Dbt, Dihydrolipoamide acetyltransferase component of pyruvate dehydrogenase complex in Rattus norvegicus

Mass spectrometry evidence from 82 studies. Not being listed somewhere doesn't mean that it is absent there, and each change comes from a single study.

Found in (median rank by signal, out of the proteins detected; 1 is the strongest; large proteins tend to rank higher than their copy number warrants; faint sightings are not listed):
spinal cord: #190 of 6700 (2 studies, 180 to 200)
left ventricle: #200 of 5400 (1 study)
right ventricle: #220 of 5300 (1 study)
right atrium: #320 of 5700 (1 study)
kidney tubules: #350 of 5900 (1 study)
left atrium: #360 of 5600 (1 study)
submandibular gland: #370 of 4700 (1 study)
prostate: #350 of 3900 (1 study)
heart: #330 of 3200 (10 studies, middle half 260 to 400)
kidney: #470 of 6200 (4 studies, 400 to 630)
heart left ventricle: #400 of 3300 (5 studies, 190 to 530)
glomerulus: #600 of 6200 (1 study)
liver: #520 of 3500 (9 studies, middle half 460 to 640)
bone marrow mesenchymal stromal cells: #740 of 7300 (1 study)
R28 cells: #790 of 4200 (1 study)
lung: #1100 of 7600 (2 studies, 1000 to 1200)
atrial cardiomyocytes: #830 of 4400 (1 study)
primary hepatocytes: #590 of 2200 (1 study)
Sertoli cells: #860 of 4400 (1 study)
visual cortex: #590 of 1900 (1 study)
NR8383 cells: #1100 of 6000 (1 study)
oligodendrocyte precursor cells: #920 of 3400 (1 study)
frontal cortex: #1200 of 5800 (2 studies)
medial amygdala: #1100 of 4500 (1 study)
skeletal muscle: #990 of 3400 (1 study)
cerebellar white matter: #1300 of 4900 (1 study)
cardiomyocyte-neuron co-culture: #940 of 2500 (1 study)
primitive heart tube: #1600 of 7100 (1 study)
hippocampus: #1300 of 4400 (9 studies, middle half 1200 to 2000)
plantaris muscle: #660 of 1100 (1 study)
cerebellum molecular layer: #1400 of 5100 (1 study)
neurointermediate lobe of pituitary: #1700 of 7400 (2 studies)
cardiomyocytes: #1300 of 4000 (3 studies, 920 to 1300)
cortical neurons: #1500 of 4700 (1 study)
heart primordium: #1900 of 7200 (1 study)
neocortex: #1300 of 3300 (1 study)
medial prefrontal cortex: #1500 of 4500 (1 study)
cardiac fibroblasts: #1200 of 2800 (1 study)
cochlea: #1100 of 2000 (1 study)
trigeminal ganglion: #1700 of 4800 (1 study)
nucleus accumbens: #1900 of 5900 (2 studies, 1700 to 2200)
brain: #1600 of 3600 (4 studies, 940 to 1800)
thymus: #1800 of 3800 (1 study)
testis: #1900 of 4400 (2 studies, 1700 to 2200)
colon: #1300 of 1800 (1 study)
INS-1 cells: #2200 of 5000 (1 study)
INS-1E cells: #3200 of 10000 (1 study)
cultured neuronal cells: #2800 of 6300 (1 study)
PC12 cells: #2200 of 3600 (1 study)
astrocytes: #2400 of 3700 (1 study)
spermatocytes: #3000 of 4300 (1 study)
spermatids: #3000 of 4200 (1 study)

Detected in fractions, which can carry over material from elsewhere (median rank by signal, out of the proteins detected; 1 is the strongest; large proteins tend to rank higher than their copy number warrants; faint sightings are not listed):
liver, microsomes: #130 of 5400 (1 study)
right ventricle, mitochondria: #180 of 2500 (1 study)
heart, mitochondria: #110 of 790 (1 study)
frontal cortex, synaptosomes: #880 of 6700 (1 study)
hippocampus, synaptosomes: #580 of 2100 (1 study)
INS-1E cells, nucleus: #1600 of 9300 (1 study)
INS-1E cells, membranes: #1700 of 9300 (1 study)
hippocampus, synaptoneurosomes: #1100 of 3800 (1 study)

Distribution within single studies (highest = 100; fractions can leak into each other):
left ventricle 100, right ventricle 89, right atrium 43, left atrium 31
kidney 100, skeletal muscle 23, lung 19, testis 8
liver 100, kidney 100, brain 34, testis 30
fractions of INS-1E cells: nucleus 100, membranes 74, whole 33

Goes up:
angiotumoroids of primary rat breast tumor cells co-cultured with adipose-derived microvascular fragments in low-attachment culture vs spheroids of primary rat breast tumor cells grown in low-attachment culture | angiotumoroid (tumor cells plus microvascular fragments) vs tumor cell spheroid | 1.8-fold (n=4)
angiotumoroids of primary rat breast tumor cells co-cultured with adipose-derived microvascular fragments in low-attachment culture vs spheroids of rat adipose-derived microvascular fragments grown in low-attachment culture | angiotumoroid (tumor cells plus microvascular fragments) vs microvascular fragment spheroid | 1.5-fold (n=4)
rat INS-1E insulinoma cells | thapsigargin 200 nM (24 h) vs untreated | 2-fold (n=2)
membrane-enriched fraction of rat L6 myoblast cell line differentiated into myotubes | 7-day myotubes vs undifferentiated myoblasts | 1.5-fold (n=3)

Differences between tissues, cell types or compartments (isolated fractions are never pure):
Rattus norvegicus | brain vs liver | 2.9-fold lower (n=3)
Rattus norvegicus INS-1E cells | membrane fraction vs total lysate | 1.8-fold higher (n=3)
Rattus norvegicus INS-1E cells | nucleus vs total lysate | 2.9-fold higher (n=3)
Rattus norvegicus | tubules vs glomeruli, after ex vivo perifusion | 2.3-fold higher (n=3)
heart tissue of rats | left atrium vs left ventricle | 2.9-fold lower (n=3)
Rattus norvegicus | lung vs kidney | 5.7-fold lower (n=4)
heart tissue of rats | right atrium vs right ventricle | 2.1-fold lower (n=3)
Rattus norvegicus | leg muscle vs kidney | 4-fold lower (n=4)
Rattus norvegicus | testis vs kidney | 11-fold lower (n=4)
Rattus norvegicus | testis vs liver | 3.2-fold lower (n=3)